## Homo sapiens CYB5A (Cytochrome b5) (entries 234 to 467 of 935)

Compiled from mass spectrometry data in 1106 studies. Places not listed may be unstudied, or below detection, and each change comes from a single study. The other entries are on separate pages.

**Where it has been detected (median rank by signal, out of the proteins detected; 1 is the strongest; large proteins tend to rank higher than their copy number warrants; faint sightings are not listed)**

bile | no. 840 of 2000 (2 studies, 560 to 1100)
MKN45 cells | no. 930 of 2400 (1 study)
type 1 skeletal muscle fibers | no. 820 of 1900 (1 study)
upper respiratory tract swabs (Homo sapiens with Severe acute respiratory syndrome coronavirus 2) | no. 660 of 1200 (1 study)
cardiac endothelial cells | no. 1700 of 8400 (1 study)
skeletal muscle myotubes | no. 1100 of 3400 (2 studies, 740 to 1500)
myospheres | no. 940 of 2500 (1 study)
skin fibroblasts | no. 1200 of 3800 (7 studies, 550 to 1600)
sonicate fluid | no. 600 of 1000 (1 study)
hepatic stellate cells | no. 1500 of 6400 (1 study)
NUGC-4 cells | no. 920 of 2300 (1 study)
JHOC-5 cells | no. 1600 of 6900 (2 studies, 1500 to 1700)
placental villi (Homo sapiens with Zika virus) | no. 1100 of 3200 (1 study)
spleen | no. 1100 of 3200 (1 study)
oocytes | no. 840 of 1900 (1 study)
pancreatic stroma | no. 870 of 2000 (1 study)
anterior lens capsule | no. 1400 of 5500 (1 study)
UT-7 cells | no. 1500 of 5900 (1 study)
heart left ventricle | no. 1100 of 3100 (5 studies, 750 to 1800)
QBI-293 cells | no. 1600 of 7000 (1 study)
bronchial epithelial cells (Homo sapiens with Severe acute respiratory syndrome coronavirus 2) | no. 1400 of 5400 (1 study)
intestinal epithelial cell monolayers | no. 1500 of 5500 (1 study)
A549-ACE2 cells (Homo sapiens with Severe acute respiratory syndrome coronavirus 2) | no. 1500 of 5700 (3 studies, 460 to 3400)
MCF-7 cells | no. 1300 of 4600 (29 studies, middle half 920 to 2100)
HEK293 cells | no. 1500 of 5900 (42 studies, middle half 1200 to 2000)
HEK293T cells (Homo sapiens with Severe acute respiratory syndrome coronavirus 2) | no. 1400 of 5200 (1 study)
meninges | no. 1000 of 2800 (2 studies, 870 to 1200)
cerebral organoids | no. 1600 of 6100 (6 studies, 950 to 3200)
coronary artery | no. 600 of 880 (1 study)
Huh7 cells (Homo sapiens with Severe acute respiratory syndrome coronavirus 2) | no. 1500 of 5900 (2 studies, 1200 to 1800)
stem cell-derived cardiomyocyte aggregates | no. 1300 of 4000 (1 study)
skeletal muscle | no. 930 of 2100 (5 studies, 670 to 2300)
iPSC-derived myoblasts | no. 1500 of 5700 (1 study)
Expi293F cells | no. 1200 of 3400 (1 study)
sperm | no. 1400 of 5000 (5 studies, 700 to 2800)
craniopharyngioma | no. 1200 of 3600 (1 study)
AMO-1 cells | no. 1500 of 5300 (1 study)
cardiac microtissue | no. 1200 of 3300 (1 study)
aortic smooth muscle cells | no. 1500 of 5300 (1 study)
bronchial epithelial cells (Homo sapiens with Severe acute respiratory syndrome-related coronavirus) | no. 1500 of 5400 (1 study)
SGBS preadipocytes | no. 1100 of 2600 (1 study)
HPB-ALL cells | no. 1200 of 3200 (1 study)
NCI-H929 cells | no. 1900 of 8500 (1 study)
Mono-Mac-6 cells | no. 1600 of 6000 (1 study)
HGEK-16 gingival keratinocytes | no. 1200 of 3100 (1 study)
T47D cells | no. 1300 of 3800 (7 studies, 320 to 3100)
cerebellum | no. 1300 of 3800 (3 studies, 1100 to 1500)
A549-ACE2 cells | no. 1600 of 5700 (3 studies, 650 to 3300)
synovial membrane | no. 1800 of 7000 (1 study)
H1975 cells | no. 1200 of 3000 (1 study)
MRC-5 cells | no. 1500 of 4700 (2 studies, 1200 to 1700)
medulloblastoma tumor | no. 2000 of 8300 (1 study)
SK-N-SH cells (Homo sapiens with Japanese encephalitis virus) | no. 1200 of 3200 (1 study)
PC-3 cells | no. 1600 of 5800 (8 studies, middle half 1100 to 2100)
pancreatic tumor | no. 1100 of 2600 (3 studies, 780 to 1900)
SNU-C5 cells (Homo sapiens with Escherichia coli) | no. 2100 of 9100 (1 study)
HEK293 Flp-In cells | no. 2000 of 8400 (1 study)
SH-SY5Y cells | no. 1800 of 7100 (14 studies, middle half 1300 to 2700)
RPTEC/TERT1 cells | no. 1300 of 3300 (2 studies, 970 to 1500)
HSMM-C3 cells | no. 1400 of 4100 (1 study)
SET-2 cells | no. 1700 of 5900 (1 study)
CD4+ T cells | no. 1900 of 7700 (3 studies, 1700 to 3200)
tumor pericytes | no. 1600 of 5600 (1 study)
epidermis of skin equivalent | no. 1300 of 3700 (1 study)
placental villi | no. 1300 of 3200 (1 study)
HGEK-16 gingival keratinocytes (Homo sapiens with Aggregatibacter aphrophilus) | no. 1300 of 3300 (1 study)
esophagus | no. 1500 of 4600 (4 studies, 1100 to 1700)
CD8+ CAR-T cells | no. 1800 of 6400 (1 study)
neural stem cells | no. 2000 of 8400 (2 studies, 1800 to 2200)
iPS cells | no. 1400 of 3800 (4 studies, 1100 to 2000)
HGEK-16 gingival keratinocytes (Homo sapiens with Aggregatibacter aphrophilus with Aggregatibacter actinomycetemcomitans) | no. 1300 of 3300 (1 study)
HPNE cells | no. 1600 of 4900 (1 study)
liver endothelial cells | no. 2100 of 8400 (1 study)
OVCAR-8 cells | no. 1800 of 6000 (1 study)
SNU-387 cells | no. 1800 of 6300 (2 studies, 1400 to 2100)
outer annulus fibrosus | no. 880 of 1500 (1 study)
astrocytes | no. 1600 of 4800 (2 studies, 1300 to 1800)
NB1 cells | no. 2100 of 8300 (2 studies, 1400 to 2700)
thyroid | no. 990 of 1900 (1 study)
Huh7 cells (Homo sapiens with SARS coronavirus) | no. 1800 of 6500 (1 study)
valve interstitial cells | no. 2000 of 7600 (1 study)
HGEK-16 gingival keratinocytes (Homo sapiens with Aggregatibacter actinomycetemcomitans) | no. 1300 of 3300 (1 study)
iris | no. 1200 of 2800 (1 study)
neuroepithelial stem cells | no. 1300 of 3200 (1 study)
SK-MEL-239 cells | no. 1600 of 4700 (1 study)
HEK293A cells | no. 1500 of 4400 (1 study)
LS1034 cells | no. 2000 of 7900 (1 study)
vertebra bone marrow | no. 1700 of 5400 (1 study)
HMy2.C1R cells | no. 2000 of 7700 (1 study)
NT2-D1 cells | no. 1600 of 4800 (1 study)
ML-2 cells | no. 1800 of 5800 (1 study)
fibroblastic foci | no. 1000 of 2000 (2 studies, 640 to 1400)
pluripotent stem cell-derived neurons | no. 1500 of 4100 (1 study)
HPAF-II cells | no. 1200 of 2700 (3 studies, 280 to 1400)
PeTa cells | no. 1400 of 3700 (1 study)
SK-MEL-2 cells | no. 1900 of 6600 (1 study)
MM6 cells | no. 1800 of 5900 (1 study)
PNT1A cells | no. 1700 of 5300 (1 study)
Caki-1 cells | no. 1400 of 3400 (1 study)
colon goblet cells | no. 1900 of 6800 (1 study)
DLD-1 cells | no. 1500 of 4200 (8 studies, middle half 1300 to 1800)
colorectal tumor | no. 1500 of 4000 (5 studies, 1000 to 3100)
myotubes | no. 1400 of 3700 (2 studies, 1300 to 1600)
U2OS cells | no. 1600 of 4800 (20 studies, middle half 1200 to 2100)
SK-N-SH cells (Homo sapiens with West Nile virus) | no. 1300 of 3200 (1 study)
sputum | no. 1000 of 1800 (3 studies, 300 to 1200)
iPSC-derived skeletal muscle cells | no. 810 of 1200 (1 study)
U-87 MG cells | no. 2100 of 7900 (2 studies, 1900 to 2300)
HEK293T cells | no. 1800 of 5500 (41 studies, middle half 1500 to 2300)
SNU-C5 cells | no. 2100 of 8000 (1 study)
SW48 cells | no. 1400 of 3400 (1 study)
high-grade glioma | no. 1600 of 4600 (1 study)
A549 cells (Homo sapiens with Human adenovirus C serotype 5) | no. 1800 of 5600 (1 study)
OPM-2 cells | no. 2200 of 8100 (1 study)
brain endothelial cells | no. 2200 of 8500 (1 study)
medulloblastoma | no. 2100 of 7700 (2 studies, 1900 to 2400)
skull | no. 1600 of 4200 (2 studies, 920 to 2200)
tonsil | no. 1700 of 5000 (1 study)
LS174T cells | no. 1700 of 4700 (2 studies, 840 to 2500)
KCNR cells | no. 2300 of 8700 (1 study)
SK-N-SH cells | no. 1400 of 3300 (1 study)
CFPAC-1 cells | no. 1200 of 2300 (1 study)
macrophages | no. 1500 of 3600 (2 studies, 700 to 2300)
CaOV3 cells | no. 1700 of 5000 (1 study)
MEG-01 cells | no. 2100 of 7300 (2 studies, 1700 to 2500)
CuFi-5 cells | no. 1500 of 3700 (1 study)
temporal artery | no. 1600 of 4200 (1 study)
Ewing sarcoma cells | no. 2100 of 7300 (1 study)
EGI-1 cells | no. 1900 of 5800 (1 study)
kidney endothelial cells | no. 2300 of 8500 (1 study)
MRC-5 cells (Homo sapiens with Simian adenovirus Y25 with Severe acute respiratory syndrome coronavirus 2) | no. 1900 of 5900 (1 study)
LOUCY cells | no. 1500 of 3600 (1 study)
IMR-32 cells | no. 1400 of 3200 (1 study)
KGN cells | no. 1600 of 4100 (3 studies, 1300 to 2900)
JeKo-1 cells | no. 1900 of 5500 (1 study)
breast cell lines | no. 1200 of 2300 (1 study)
thyroid gland | no. 1600 of 4100 (2 studies, 1600 to 1700)
glioma stem cells | no. 2400 of 8500 (2 studies, 1400 to 3300)
LM3 cells | no. 1900 of 5300 (1 study)
WaGa cells (Homo sapiens with Merkel cell polyomavirus) | no. 1700 of 4200 (1 study)
NCI-H1650 cells | no. 1500 of 3300 (1 study)
right atrium | no. 1900 of 5200 (2 studies, 1500 to 2300)
SK-HEP-1 cells | no. 1600 of 3600 (1 study)
iPSC-derived midbrain dopaminergic neurons | no. 2200 of 6800 (2 studies, 1900 to 2400)
Tig120 fibroblasts | no. 1500 of 3500 (1 study)
podocytes | no. 1300 of 2400 (1 study)
MCF7-TR cells | no. 1500 of 3100 (1 study)
WI-38 cells | no. 1300 of 2500 (1 study)
skin mast cells | no. 1400 of 2900 (1 study)
KARPAS-45 cells | no. 1500 of 3400 (1 study)
foreskin fibroblasts | no. 1500 of 3000 (3 studies, 1300 to 3800)
transplanted colon organoids | no. 1800 of 4700 (1 study)
HUVEC | no. 2300 of 7500 (4 studies, 1800 to 2700)
H9 embryonic stem cells | no. 1800 of 4600 (1 study)
aortic endothelial cells | no. 2100 of 6100 (2 studies, 2000 to 2200)
glioblastoma stem cells | no. 1500 of 2900 (2 studies, 1300 to 1600)
U251 cells | no. 1800 of 4500 (2 studies, 1700 to 1900)
carotid atherosclerotic plaque | no. 1800 of 4400 (1 study)
SQ20B cells | no. 1500 of 3200 (1 study)
Capan-2 cells | no. 1300 of 2400 (3 studies, 1200 to 1600)
GAMG cells | no. 2300 of 7000 (2 studies, 1800 to 2800)
skin tumor | no. 2200 of 6500 (1 study)
THP-1 macrophages | no. 2000 of 5500 (7 studies, 920 to 3900)
mitral valve | no. 1500 of 3000 (1 study)
adipose tissue mast cells | no. 1500 of 3000 (1 study)
BE(2)-C cells | no. 2000 of 5400 (2 studies, 1900 to 2100)
bone marrow mesenchymal progenitor cells | no. 1600 of 3500 (1 study)
KG-1a cells | no. 2100 of 6000 (1 study)
A1847 cells | no. 1800 of 4400 (1 study)
femoral artery | no. 1700 of 3600 (1 study)
MM.1S cells | no. 2100 of 5600 (8 studies, middle half 1600 to 2900)
BJ-5ta cells | no. 2200 of 6400 (1 study)
peripheral blood AML blasts | no. 2100 of 5500 (1 study)
SaOS-2 cells | no. 2000 of 5400 (2 studies, 1400 to 2700)
RKO cells | no. 2300 of 6700 (2 studies, 1900 to 2600)
MDA-MB-231 cells | no. 1900 of 4700 (23 studies, middle half 1300 to 2900)
fibroblasts | no. 2300 of 6800 (5 studies, 1100 to 4200)
Kasumi-1 cells | no. 2000 of 5200 (2 studies, 1900 to 2200)
proximal tubular epithelial cells | no. 2300 of 6400 (1 study)
keratinocytes | no. 1800 of 4100 (4 studies, 880 to 2900)
induced neurons | no. 2200 of 5900 (5 studies, 680 to 3400)
lymph node | no. 1300 of 2000 (1 study)
urothelial tumoroids | no. 1800 of 3800 (1 study)
coronary artery smooth muscle cells | no. 1700 of 3600 (2 studies, 1500 to 1900)
diffuse intrinsic pontine glioma cells | no. 1500 of 2600 (1 study)
patient-derived glioblastoma cells | no. 1800 of 4100 (1 study)
AML cells | no. 2100 of 5400 (2 studies, 1600 to 2600)
T-REx-293 cells | no. 2700 of 8900 (1 study)
lung endothelial cells | no. 2700 of 8500 (1 study)
Caco-2 cells (Homo sapiens with Severe acute respiratory syndrome coronavirus 2) | no. 2100 of 5200 (3 studies, 2000 to 3300)
SNU-423 cells | no. 2300 of 6600 (1 study)
NT2 cells | no. 2300 of 6100 (2 studies, 1500 to 3000)
Caco-2 cells | no. 2000 of 4700 (4 studies, 1600 to 2400)
AC16 cells | no. 2300 of 6500 (2 studies, 2000 to 2700)
MDA-MB-468 cells | no. 2300 of 6200 (4 studies, 1500 to 3000)
MEL202 R625G-DEG cells | no. 2600 of 7900 (1 study)
Jurkat cells | no. 2300 of 6200 (9 studies, middle half 1600 to 2800)
NB4 cells | no. 2300 of 6000 (1 study)
tear fluid | no. 1700 of 3200 (2 studies, 1300 to 2000)
SUM159PT cells | no. 2200 of 5600 (4 studies, 620 to 4000)
MD55A3 cells | no. 2600 of 7700 (1 study)
A-498 cells | no. 2200 of 5300 (2 studies, 1400 to 2900)
olfactory neuroepithelial cells | no. 1600 of 2900 (1 study)
adipose-derived stem cells | no. 1600 of 3100 (1 study)
stem cell-derived cerebral organoids | no. 2200 of 5600 (1 study)
induced regulatory T cells | no. 1800 of 3500 (1 study)
DKFZ-BT40 cells | no. 2200 of 5600 (1 study)
OE33 cells | no. 2200 of 5500 (1 study)
NCI-H2030 cells | no. 2400 of 6200 (1 study)
testis | no. 1900 of 3900 (2 studies, 1400 to 2400)
placenta barrier model | no. 2500 of 7000 (1 study)
T cells | no. 1900 of 3700 (3 studies, 1300 to 3500)
cerebral cortex | no. 2300 of 5500 (4 studies, 1500 to 4000)
DKFZ-BT66 cells | no. 2300 of 5700 (1 study)
oral squamous cell carcinoma | no. 2100 of 4600 (1 study)
RH36 cells | no. 2000 of 4300 (1 study)
cancer cell lines | no. 2500 of 6600 (1 study)
RD cells | no. 2700 of 7700 (2 studies)
293T cells | no. 2300 of 5400 (2 studies, 1700 to 2800)
MAST109 cells | no. 2900 of 8700 (1 study)
liver sinusoidal endothelial cells | no. 2600 of 6800 (1 study)
Panc-1 cells | no. 2500 of 6600 (5 studies, 2300 to 3300)
CHME3 cells | no. 1900 of 3800 (1 study)
TT cells | no. 2800 of 8100 (1 study)
differentiated neurons | no. 1800 of 3200 (1 study)
cancer-associated fibroblasts | no. 2600 of 6700 (2 studies, 810 to 4300)
IGROV1 cells | no. 2300 of 5200 (1 study)
thymus | no. 1700 of 3100 (1 study)
olfactory bulb | no. 1600 of 2700 (1 study)
mesenchymal stem cells | no. 2300 of 5100 (4 studies, 530 to 4400)
MCF7 and T47D cells | no. 2700 of 7400 (1 study)
EA.hy926 cells | no. 2800 of 7900 (2 studies, 2800 to 2900)
urothelial tumor cells | no. 2000 of 3700 (1 study)
SW480 cells | no. 2900 of 7900 (5 studies, 1300 to 3900)